== DHRS1 Dehydrogenase/reductase 1 in Oryctolagus cuniculus ==

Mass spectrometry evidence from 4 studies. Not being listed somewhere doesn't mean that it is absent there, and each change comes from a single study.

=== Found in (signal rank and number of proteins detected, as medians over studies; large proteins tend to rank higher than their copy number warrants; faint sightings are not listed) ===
* liver [no. 97 of 800 (3 studies, 91 to 220)]
* liver (Oryctolagus cuniculus with Rabbit haemorrhagic disease virus) [no. 310 of 1200 (1 study)]
* heart left ventricle [no. 1600 of 4300 (1 study)]